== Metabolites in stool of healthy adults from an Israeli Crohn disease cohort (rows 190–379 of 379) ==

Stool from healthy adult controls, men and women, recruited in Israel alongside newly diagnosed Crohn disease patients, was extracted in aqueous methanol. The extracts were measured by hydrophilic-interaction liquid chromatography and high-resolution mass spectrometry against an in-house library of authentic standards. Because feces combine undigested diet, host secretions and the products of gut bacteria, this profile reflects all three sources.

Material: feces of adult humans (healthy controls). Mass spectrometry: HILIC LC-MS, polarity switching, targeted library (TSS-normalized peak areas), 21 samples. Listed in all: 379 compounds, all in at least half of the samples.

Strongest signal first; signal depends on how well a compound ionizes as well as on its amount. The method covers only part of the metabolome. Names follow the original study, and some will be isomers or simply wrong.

190. 5-Methylcytosine
191. Docosahexaenoic acid	detected in 16 of 21
192. Rhamnose
193. Behenic acid	detected in 16 of 21
194. 2-Hydroxytetradecanoic acid	detected in 15 of 21
195. CAR 4:0
196. Pyruvic acid
197. Riboflavin	detected in 20 of 21
198. 4-Coumaric acid
199. Ophthalmic acid
200. N-Acetyltryptophan
201. Glycocholic acid	detected in 17 of 21
202. Glycochenodeoxycholic acid	detected in 14 of 21
203. N-Acetylglucosaminylamine
204. Kynurenic acid
205. 3-Methyladenine
206. Fumaric acid
207. Fructose
208. Galactose 1-phosphate	detected in 20 of 21
209. 3-Methoxytyrosine
210. S-Adenosylmethionine
211. Hydroquinone
212. Deoxyribose
213. Hippuric acid
214. Taurolithocholic acid	detected in 15 of 21
215. N-Acetylphenylalanine	detected in 19 of 21
216. 2-Aminophenol
217. Methyl indole-3-acetate
218. Theophylline
219. Sorbic acid
220. Acetylcholine
221. Myristoleic acid
222. Trehalose
223. Nonadecanoic acid	detected in 15 of 21
224. CAR 3:0
225. Acetoacetic acid
226. Ribose
227. N-Acetylalanine
228. dGMP
229. 3-Hydroxy-3-methylglutaric acid
230. Phenylacetaldehyde
231. Diethanolamine
232. N-Acetylneuraminic acid
233. trans-3-Hexenoic acid
234. 4-Hydroxybenzoic acid
235. Methylarginine	detected in 20 of 21
236. Glucosaminic acid
237. N-Acetylserotonin	detected in 20 of 21
238. FA 22:4	detected in 14 of 21
239. O-Acetylserine
240. 2-Hydroxy-4-(methylthio)butyric acid
241. Salicylamide
242. Mannitol
243. Mandelic acid
244. Glucosamine
245. Methyl galactoside
246. Biotin
247. FA 24:1	detected in 16 of 21
248. O-Succinylhomoserine
249. Dihydrobiopterin
250. N-Acetylserine
251. Thiamine
252. Indoxyl glucoside	detected in 19 of 21
253. 1-Methyladenosine
254. Indole-3-acetic acid	detected in 20 of 21
255. Succinic acid
256. 3-Hydroxyanthranilic acid
257. Dihydrouracil	detected in 20 of 21
258. Erucic acid	detected in 17 of 21
259. NAD+	detected in 18 of 21
260. 6-Methylthiopurine
261. 3-Hydroxykynurenine	detected in 20 of 21
262. Suberic acid
263. N6-Isopentenyladenine	detected in 16 of 21
264. Shikimic acid
265. 1-Aminocyclopropanecarboxylic acid
266. Sedoheptulose 7-phosphate	detected in 20 of 21
267. Pterin	detected in 20 of 21
268. N-Methylaspartic acid
269. Kynurenine
270. Serotonin
271. Paraxanthine
272. Mesaconic acid
273. Dopamine
274. FA 22:5	detected in 11 of 21
275. Lignoceric acid	detected in 16 of 21
276. Methylthioadenosine
277. Raffinose	detected in 19 of 21
278. 6-Hydroxynicotinic acid
279. N-Formylglycine
280. Asparagine
281. Xanthine
282. MG 18:1	detected in 15 of 21
283. 2-Oxoglutaric acid
284. Methylmalonic acid
285. Sucrose
286. Caffeic acid
287. N-Acetylglutamic acid	detected in 20 of 21
288. Mannosamine
289. myo-Inositol
290. 2-Methylcitric acid
291. 5-Aminolevulinic acid
292. Methylglutaric acid
293. Xylitol
294. S-Hexylglutathione	detected in 17 of 21
295. 2-Oxoadipic acid
296. Glycerol 3-phosphate
297. Glutarylcarnitine	detected in 20 of 21
298. Indole-3-acetamide
299. 4-Aminobenzoic acid
300. Caffeine	detected in 11 of 21
301. 2,4-Dihydroxypteridine	detected in 20 of 21
302. Carnosine	detected in 19 of 21
303. DOPA
304. Adipic acid
305. Pinitol
306. Argininosuccinic acid
307. AMP	detected in 18 of 21
308. Tricosanoic acid	detected in 13 of 21
309. Guanidinosuccinic acid
310. N-Acetylcysteine
311. Octopamine
312. 4-Hydroxyphenylglycine
313. Quinolinic acid
314. Lactose
315. Guaiacol
316. Cysteinylglycine
317. Thiamine monophosphate	detected in 20 of 21
318. Anserine	detected in 18 of 21
319. Pimelic acid
320. dAMP	detected in 19 of 21
321. Nicotinamide mononucleotide
322. Cinnamic acid	detected in 18 of 21
323. Phenylethanolamine
324. Lipoic acid	detected in 19 of 21
325. 5-Hydroxylysine	detected in 20 of 21
326. 3-Ureidopropionic acid
327. N-Acetylglycine
328. Purine	detected in 16 of 21
329. CMP	detected in 19 of 21
330. Cystine
331. Ribose phosphate	detected in 18 of 21
332. 3,4-Dihydroxyphenylglycol
333. Tryptophanamide	detected in 16 of 21
334. Homocysteine
335. UMP	detected in 18 of 21
336. Cinnamaldehyde	detected in 16 of 21
337. Diaminopimelic acid	detected in 20 of 21
338. Quinoline	detected in 11 of 21
339. Normetanephrine
340. Picolinic acid
341. trans,trans-Muconic acid
342. S-Carboxymethylcysteine
343. Stachyose	detected in 18 of 21
344. Succinyladenosine	detected in 18 of 21
345. Succinylcysteine	detected in 19 of 21
346. cis-Aconitic acid
347. dCMP	detected in 19 of 21
348. Glucosamine 6-phosphate	detected in 20 of 21
349. Epinephrine
350. 3-Methyl-2-oxindole	detected in 13 of 21
351. 5-Hydroxyindoleacetic acid	detected in 20 of 21
352. Hypotaurine
353. Glucaric acid
354. Homocysteine thiolactone	detected in 17 of 21
355. Maleimide
356. Sedoheptulose
357. Maleamic acid
358. Tetrahydrofolic acid
359. Dihydroorotic acid	detected in 19 of 21
360. Malonic acid
361. Geranyl diphosphate	detected in 16 of 21
362. Galactaric acid
363. 2-Phosphoglyceric acid	detected in 16 of 21
364. dTMP	detected in 13 of 21
365. 3-Methoxytyramine	detected in 15 of 21
366. 3-Amino-4-hydroxybenzoic acid
367. Methylguanidine	detected in 20 of 21
368. 5-Hydroxytryptophan	detected in 18 of 21
369. GMP	detected in 15 of 21
370. ADP-ribose	detected in 12 of 21
371. Uric acid	detected in 20 of 21
372. gamma-Glutamylcysteine	detected in 17 of 21
373. ADP	detected in 14 of 21
374. 2-Deoxyglucose 6-phosphate	detected in 17 of 21
375. CAR 6:0	detected in 11 of 21
376. CDP	detected in 12 of 21
377. 5-Hydroxymethyluracil	detected in 12 of 21
378. N-Methyltryptamine	detected in 14 of 21
379. S-Adenosylhomocysteine	detected in 17 of 21